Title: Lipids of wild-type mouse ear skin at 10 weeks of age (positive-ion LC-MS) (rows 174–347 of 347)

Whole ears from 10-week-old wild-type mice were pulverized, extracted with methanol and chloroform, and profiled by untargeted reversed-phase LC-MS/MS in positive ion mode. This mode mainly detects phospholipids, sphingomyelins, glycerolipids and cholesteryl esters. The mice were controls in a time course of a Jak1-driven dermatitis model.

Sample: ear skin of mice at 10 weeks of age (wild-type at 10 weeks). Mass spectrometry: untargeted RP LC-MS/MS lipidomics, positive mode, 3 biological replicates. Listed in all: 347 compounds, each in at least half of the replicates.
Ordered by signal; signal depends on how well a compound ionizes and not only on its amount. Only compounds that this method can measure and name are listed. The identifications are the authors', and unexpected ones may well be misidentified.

- TG 44:4
- PC 20:0_18:2
- TG 18:1_18:1_22:4
- TG 14:0_18:3_22:6
- PE P-16:0/22:4
- DG 34:3
- TG 46:5
- PC 18:0_20:3
- PE 16:1_18:1
- PC 38:2
- TG 18:2_18:3_22:6
- PC 25:0_18:1
- TG 16:0_18:1_19:0
- TG 47:4
- TG 18:2_20:1_22:1
- CAR 16:0
- PC 14:0_16:1
- PC 20:0_18:1
- PE 16:0_20:4
- SM 34:2;O2
- LPC 22:0
- PE 38:3
- TG 16:0_16:0_22:6
- TG 16:0_18:1_22:0
- TG 17:1_18:2_22:6
- PE 18:2_18:2
- PC 18:0_22:5
- SM 14:0;O2/20:0
- PC 20:2_20:4
- CAR 18:1
- PC 15:0_16:1
- PE 18:1_20:1
- PC 38:4
- DG 36:1
- SM 35:1;O2
- SM 40:2;O2
- PC P-18:0
- DG 48:0
- TG 18:2_20:2_22:1
- TG 18:1_19:1_20:1
- PE 16:1_18:2
- SM 32:1;O2
- TG 45:1
- TG 18:1_18:2_21:1
- PC 23:0_18:2
- SM 39:1;O2
- SM 43:1;O2
- TG 17:1_18:1_20:4
- PE P-18:0/22:5
- PC 39:6
- LPC 23:0
- PC P-32:0
- CAR 18:2
- LPC 25:0
- CE 18:2
- DG 30:1
- TG 18:2_20:1_22:5
- SM 44:1;O2
- PC 34:4
- PC 33:0
- LPC 18:2
- PE 18:0_22:4
- PE 18:0_22:5
- PC 44:2
- PE 38:7
- PG 16:0_18:1
- CAR 18:0
- PC 19:0_18:2
- LPC 26:0
- PC 24:1_18:2
- PC 19:1_18:2
- PC 26:0_18:1
- PC P-36:2
- PC 17:0_20:4
- PC 22:1_18:2
- DG 30:2
- PE 24:0_20:4
- PC P-16:0/22:5
- PC 37:6
- TG 18:2_20:3_22:1
- PC 18:1_22:1
- PE P-20:0/20:4
- DG 42:1
- TG 18:1_20:1_22:5
- PE P-17:0/20:4
- PE P-18:0/22:4
- PE 16:1_16:1
- TG 16:1_22:6_22:6
- SM 41:3;O2
- PE 24:0_18:1
- SM 44:2;O2
- PE 16:1_20:4
- TG 18:2_20:3_22:6
- PC 18:0_22:4
- PE 16:0_16:1
- CAR 16:1
- CE 16:1
- TG 18:1_20:5_22:6
- PE 17:1_18:2
- PE 17:0_18:1
- SM 36:0;O2
- TG 16:1_20:5_22:6
- CE 20:4
- PC P-38:3
- PE P-15:0/20:4
- PC 39:2
- PC P-16:0
- PC 36:0
- CE 17:1
- PE 18:1_22:1
- SM 14:0;O2/26:0
- PC 14:0_14:0
- PE P-18:0/20:3
- PE 39:6
- PC P-36:1
- PC 41:6
- BMP 18:1_18:2
- CE 18:0
- DG 33:1
- TG 18:1_22:6_22:6
- DG 42:2
- LPC 20:0
- PG 16:0_18:2
- PC P-36:0
- TG 16:0_22:6_22:6
- PC 44:12
- CAR 20:1
- LPC 24:1
- SM 43:2;O2
- PC 32:3
- PE 15:0_18:1
- DG 46:0
- PC P-40:4
- DG 36:5
- BMP 18:1_22:6
- SM 38:0;O2
- BMP 22:6_22:6
- CAR 20:4
- TG 18:2_22:6_22:6
- PG 18:0_18:1
- PE 38:1
- PE P-20:0/22:6
- PC 29:0
- PC P-20:0
- DG 42:0
- DG 35:3
- CAR 20:2
- PC 18:2_24:2
- PE 16:0_18:0
- BMP 18:2_22:6
- PE 40:3
- LPC 26:1
- PE 18:0_20:3
- PE P-17:0/18:1
- PE 40:1
- LPC 22:6
- PC P-38:0
- PC 30:2
- PC P-22:0
- PC P-36:5
- CE 22:4
- PC P-42:4
- SM 32:2;O2
- CAR 22:6
- CE 18:3
- BMP 22:5_22:6
- BMP 20:4_22:6
- PC P-38:2
- CAR 22:5
- PE 16:0_16:0
- CAR 22:0
- BMP 20:3_22:6
- BMP 20:5_22:6
- LPC 24:2